**Homo sapiens ATP2A3 – Sarcoplasmic/endoplasmic reticulum calcium ATPase 3 [Q93084] (entries 1 to 202 of 404)**

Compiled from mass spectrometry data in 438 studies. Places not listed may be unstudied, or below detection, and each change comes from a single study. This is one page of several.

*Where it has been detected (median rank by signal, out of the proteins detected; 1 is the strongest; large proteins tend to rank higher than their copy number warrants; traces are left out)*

• blood platelets [no. 66 of 2600 (4 studies, 42 to 150)]
• testis [no. 78 of 2000 (1 study)]
• muscle-tendon tissue [no. 100 of 3000 (1 study)]
• platelets [no. 110 of 3100 (7 studies, 59 to 510)]
• peripheral blood mononuclear cells [no. 190 of 5900 (5 studies, 98 to 880)]
• mature monocyte-derived dendritic cells [no. 160 of 3800 (1 study)]
• intestine [no. 150 of 2600 (1 study)]
• mature monocyte-derived dendritic cells (Homo sapiens with human herpesvirus 1) [no. 180 of 3800 (1 study)]
• Purkinje cells [no. 190 of 3400 (1 study)]
• pancreatic neuroendocrine neoplasm [no. 280 of 7000 (1 study)]
• cerebral thrombus [no. 93 of 530 (1 study)]
• peripheral blood leukemia cells [no. 310 of 5600 (3 studies, 150 to 470)]
• CD34+ bone marrow cells [no. 270 of 4100 (1 study)]
• pancreatic β-like cell spheroids [no. 210 of 2400 (1 study)]
• neutrophils [no. 240 of 3100 (4 studies, 220 to 520)]
• skin mast cells [no. 240 of 2900 (1 study)]
• RERF-LC-KJ cells [no. 270 of 3300 (1 study)]
• adipose tissue mast cells [no. 270 of 3000 (1 study)]
• blood neutrophils [no. 290 of 3500 (10 studies, middle half 250 to 380)]
• mammary xenograft tumor (Homo sapiens with Mus musculus) [no. 470 of 8300 (1 study)]
• peripheral blood leukocytes [no. 330 of 4100 (1 study)]
• occipital cortex [no. 330 of 3800 (1 study)]
• acute myeloid leukemia cells [no. 360 of 4300 (1 study)]
• temporal lobe [no. 350 of 3800 (1 study)]
• blood [no. 330 of 3400 (1 study)]
• AML blasts [no. 430 of 5800 (2 studies, 260 to 610)]
• peripheral blood AML blasts [no. 430 of 5500 (1 study)]
• thrombus [no. 260 of 1800 (2 studies, 120 to 400)]
• heart [no. 360 of 3200 (2 studies, 130 to 590)]
• HPB-ALL cells [no. 370 of 3200 (1 study)]
• naive B cells [no. 380 of 3300 (2 studies, 280 to 470)]
• B cells [no. 360 of 2900 (3 studies, 67 to 870)]
• thymus [no. 390 of 3100 (1 study)]
• chronic lymphocytic leukemia cells [no. 440 of 3800 (3 studies, 330 to 450)]
• CD4+ T cells [no. 620 of 7700 (3 studies, 500 to 1100)]
• CD8+ CAR-T cells [no. 580 of 6400 (1 study)]
• monocyte-derived mature dendritic cells [no. 460 of 3900 (1 study)]
• monocyte-derived mature dendritic cells (Homo sapiens with Human alphaherpesvirus 2) [no. 470 of 3900 (1 study)]
• parietal cortex [no. 460 of 3700 (1 study)]
• HEL cells [no. 560 of 5500 (1 study)]
• monocyte-derived mature dendritic cells (Homo sapiens with Human alphaherpesvirus 1) [no. 490 of 3900 (1 study)]
• TEX cells [no. 640 of 6800 (1 study)]
• skin-derived mast cells [no. 510 of 4100 (1 study)]
• OCI-Ly1 cells [no. 710 of 7900 (1 study)]
• aortic smooth muscle cells [no. 590 of 5300 (1 study)]
• tonsil [no. 490 of 3600 (2 studies)]
• nasal mucosa [no. 400 of 2400 (2 studies, 350 to 460)]
• occipital artery [no. 530 of 4200 (1 study)]
• BE(2)-C cells [no. 710 of 7400 (1 study)]
• Mast97 cells [no. 780 of 8700 (1 study)]
• CD4+CCR6+ T cells [no. 600 of 5000 (1 study)]
• prostate [no. 580 of 4700 (2 studies, 430 to 730)]
• bile duct [no. 580 of 4600 (1 study)]
• KCNR cells [no. 810 of 8700 (1 study)]
• iPSC-derived microglia [no. 700 of 6500 (3 studies, 520 to 2000)]
• bone marrow plasma cells [no. 620 of 4900 (2 studies, 590 to 650)]
• trophectoderm-like cells [no. 830 of 8600 (1 study)]
• JeKo-1 cells [no. 660 of 5500 (1 study)]
• leukocytes [no. 270 of 880 (1 study)]
• conventional CD4+ T cells [no. 510 of 3000 (1 study)]
• umbilical cord blood [no. 450 of 2200 (1 study)]
• CD3+ T cells [no. 530 of 3100 (1 study)]
• MCF7 and T47D cells [no. 840 of 7400 (1 study)]
• MAST109 cells [no. 920 of 8700 (1 study)]
• CCRF-CEM cells [no. 600 of 3600 (1 study)]
• MCF7-TR cells [no. 550 of 3100 (1 study)]
• memory T cells [no. 750 of 5500 (1 study)]
• transplanted colon organoids [no. 700 of 4700 (1 study)]
• regulatory T cells [no. 570 of 3100 (1 study)]
• P12-ICHIKAWA cells [no. 590 of 3300 (1 study)]
• TT cells [no. 940 of 8100 (1 study)]
• endometrium [no. 660 of 4000 (1 study)]
• medulla oblongata [no. 580 of 2900 (1 study)]
• LOUCY cells [no. 650 of 3600 (1 study)]
• low-density neutrophils [no. 610 of 3200 (1 study)]
• Burkitt lymphoma tumor [no. 750 of 4900 (1 study)]
• spleen [no. 620 of 3200 (1 study)]
• thyroid [no. 490 of 1900 (1 study)]
• KARPAS-45 cells [no. 650 of 3400 (1 study)]
• MOLT-4 cells [no. 840 of 5600 (2 studies, 660 to 1000)]
• SET-2 cells [no. 870 of 5900 (1 study)]
• bone marrow [no. 700 of 3800 (2 studies, 510 to 890)]
• B-ALL cells [no. 490 of 1800 (1 study)]
• colon goblet cells [no. 940 of 6800 (1 study)]
• CD34+ hematopoietic stem/progenitor cells [no. 960 of 7000 (1 study)]
• anus [no. 580 of 2600 (1 study)]
• SUP-T1 cells [no. 600 of 2700 (2 studies, 480 to 720)]
• CD4+ CAR-T cells [no. 830 of 5100 (1 study)]
• bronchoalveolar lavage fluid [no. 790 of 4600 (1 study)]
• HFFF-TERT fibroblasts (Homo sapiens with Human betaherpesvirus 5) [no. 1100 of 7800 (1 study)]
• naive T cells [no. 920 of 5400 (1 study)]
• appendix [no. 570 of 2000 (1 study)]
• gingival crevicular fluid (Homo sapiens with microbial community) [no. 640 of 2500 (1 study)]
• stem cell-derived islets [no. 900 of 4700 (1 study)]
• colon mucosa [no. 810 of 3700 (4 studies, 740 to 1600)]
• T cells [no. 860 of 4200 (6 studies, 300 to 1600)]
• NALM-6 cells [no. 1200 of 8100 (1 study)]
• pelvis [no. 990 of 5400 (1 study)]
• ME-1 cells [no. 1100 of 5800 (1 study)]
• JJN-3 cells [no. 1300 of 8400 (1 study)]
• leukemic stem/progenitor cells [no. 1200 of 7800 (1 study)]
• CD8+ T cell clones [no. 750 of 2800 (1 study)]
• HSB-2 cells [no. 820 of 3300 (1 study)]
• HL-60 cells [no. 1100 of 5400 (5 studies, 590 to 1800)]
• QH cells [no. 870 of 3500 (1 study)]
• PEER cells [no. 860 of 3400 (1 study)]
• decidua [no. 650 of 1900 (1 study)]
• pancreatic islets [no. 1000 of 4700 (3 studies, 540 to 1800)]
• vertebra [no. 1100 of 5700 (1 study)]
• fibroblasts (Homo sapiens with human cytomegalovirus) [no. 1200 of 6600 (1 study)]
• red blood cells [no. 360 of 550 (1 study)]
• ALL-SIL cells [no. 890 of 3300 (1 study)]
• Kasumi-1 cells [no. 1100 of 5200 (2 studies, 970 to 1300)]
• MOLT-16 cells [no. 900 of 3400 (1 study)]
• mobilized peripheral blood CD34+ cells [no. 1400 of 8300 (1 study)]
• NCI-H660 cells [no. 1500 of 9500 (1 study)]
• CD8+ T cells [no. 810 of 2600 (3 studies, 500 to 1800)]
• pelvis bone marrow [no. 1200 of 5500 (1 study)]
• KBM-7 cells [no. 1400 of 7500 (1 study)]
• MUTZ-3 cells [no. 1100 of 4200 (1 study)]
• NCI-H929 cells [no. 1500 of 8500 (1 study)]
• skull [no. 1200 of 5100 (1 study)]
• colon [no. 1100 of 4400 (7 studies, 380 to 2600)]
• exocrine pancreas parenchyma [no. 1300 of 5900 (1 study)]
• prostate tumor orthograft (Homo sapiens with Mus musculus) [no. 930 of 3100 (1 study)]
• PL-21 cells [no. 1300 of 5700 (1 study)]
• sputum [no. 870 of 2600 (1 study)]
• MM.1S cells [no. 1300 of 5600 (8 studies, middle half 990 to 1700)]
• SK-BR-3 cells [no. 1300 of 5600 (3 studies, 480 to 1400)]
• pleura [no. 1300 of 5500 (1 study)]
• fibroblasts (Homo sapiens with Human betaherpesvirus 5) [no. 1400 of 6900 (1 study)]
• intermediate monocytes [no. 1100 of 4100 (1 study)]
• OCI-AML2 cells [no. 1300 of 5200 (2 studies, 1200 to 1400)]
• cerebellum [no. 1100 of 3700 (5 studies, 460 to 1500)]
• MCF7 cells [no. 1300 of 4600 (30 studies, middle half 940 to 1600)]
• frontal cortex [no. 1400 of 5300 (2 studies, 1000 to 1700)]
• mature monocyte-derived dendritic cells (Homo sapiens with human herpesvirus 2) [no. 1200 of 3800 (1 study)]
• exocrine pancreas [no. 1400 of 5800 (2 studies, 830 to 2000)]
• NB4 cells [no. 1300 of 4900 (2 studies, 1200 to 1500)]
• Jurkat cells [no. 1500 of 6500 (14 studies, middle half 1000 to 3400)]
• pancreatic tumor [no. 1700 of 8200 (2 studies, 1700 to 1800)]
• distal colon [no. 760 of 1600 (1 study)]
• AML cells [no. 1500 of 5800 (4 studies, 300 to 3200)]
• breast tumor [no. 1300 of 4600 (5 studies, 670 to 2000)]
• T-ALL cells [no. 900 of 2100 (1 study)]
• skeletal muscle fibers [no. 1000 of 2500 (2 studies, 940 to 1100)]
• kidney cortex [no. 640 of 960 (1 study)]
• macrophages [no. 1300 of 3600 (2 studies, 860 to 1700)]
• pancreatic stroma [no. 1500 of 5300 (1 study)]
• esophagus [no. 1400 of 4600 (4 studies, 890 to 1700)]
• MEG-01 cells [no. 1800 of 7300 (2 studies, 1600 to 2000)]
• SEM cells [no. 1900 of 8100 (1 study)]
• proximal colon [no. 830 of 1600 (1 study)]
• mural thrombus [no. 880 of 1700 (1 study)]
• induced regulatory T cells [no. 1300 of 3500 (1 study)]
• ML-2 cells [no. 1600 of 5800 (1 study)]
• melanoma [no. 1700 of 6100 (2 studies, 860 to 2500)]
• vertebra bone marrow [no. 1600 of 5400 (1 study)]
• honeycomb cyst airway [no. 1300 of 3500 (1 study)]
• iris [no. 1100 of 2800 (1 study)]
• gingival fibroblasts (Homo sapiens with Human alphaherpesvirus 1) [no. 1600 of 5200 (1 study)]
• UT-7 cells [no. 1700 of 5900 (1 study)]
• temporal artery [no. 1400 of 4200 (1 study)]
• OCI-AML5 cells [no. 1700 of 5900 (1 study)]
• monocytes (Homo sapiens with Zika virus) [no. 1200 of 2800 (1 study)]
• gastric tumor tissue immune cells [no. 910 of 1600 (1 study)]
• lung tumor [no. 1700 of 5700 (4 studies, 1400 to 4300)]
• small airway [no. 1200 of 2600 (1 study)]
• oral squamous cell carcinoma tissue [no. 930 of 1700 (1 study)]
• monocyte-derived macrophages [no. 1600 of 5000 (8 studies, middle half 1200 to 2200)]
• activated CD4+ T cells [no. 1300 of 3400 (1 study)]
• monocyte-derived dendritic cells [no. 1100 of 2100 (1 study)]
• K562 cells [no. 1800 of 6200 (17 studies, middle half 940 to 2600)]
• HMy2.C1R cells [no. 2000 of 7700 (1 study)]
• colorectal adenoma [no. 1700 of 5200 (2 studies, 1300 to 2100)]
• MOLM-13 cells [no. 1800 of 5800 (3 studies, 1500 to 4700)]
• U1 cells (Homo sapiens with Human immunodeficiency virus 1) [no. 1900 of 6400 (1 study)]
• Ramos cells [no. 1800 of 5500 (4 studies, 1100 to 2100)]
• EOL-1 cells [no. 1800 of 5900 (1 study)]
• monocytes [no. 1300 of 2900 (4 studies, 630 to 1300)]
• pancreas [no. 1400 of 3600 (6 studies, 860 to 1500)]
• olfactory mucosa [no. 1400 of 3300 (1 study)]
• subcutaneous adipose tissue [no. 1700 of 4800 (2 studies, 1300 to 2100)]
• colorectal tumor [no. 1900 of 6100 (3 studies, 1600 to 2300)]
• U937 cells [no. 1900 of 5800 (5 studies, 1100 to 2100)]
• tumor-associated macrophages [no. 1700 of 4700 (2 studies)]
• 786-O cells [no. 1000 of 1600 (1 study)]
• HEL92.1.7 cells [no. 1900 of 5800 (1 study)]
• RC-K8 cells [no. 2300 of 7800 (1 study)]
• Caki-1 cells [no. 1200 of 2200 (1 study)]
• iPSC-derived neural stem cells (Homo sapiens with Dengue virus) [no. 1000 of 1500 (1 study)]
• OE33 cells [no. 1600 of 3700 (1 study)]
• PLB-985 cells [no. 2000 of 5900 (1 study)]
• terminal ileum [no. 1000 of 1500 (1 study)]
• iPSC-derived neural stem cells [no. 1000 of 1500 (1 study)]
• OE19 cells [no. 1500 of 3200 (1 study)]
• thyroid gland [no. 1700 of 4100 (2 studies, 1500 to 1900)]
• anterior lens capsule [no. 2000 of 5500 (1 study)]
• MM6 cells [no. 2100 of 5900 (1 study)]
• THP-1 macrophages (Homo sapiens with Vaccinia virus) [no. 2300 of 7200 (1 study)]
• SD-1 cells [no. 2100 of 5700 (1 study)]
• Mono-Mac-6 cells [no. 2100 of 6000 (1 study)]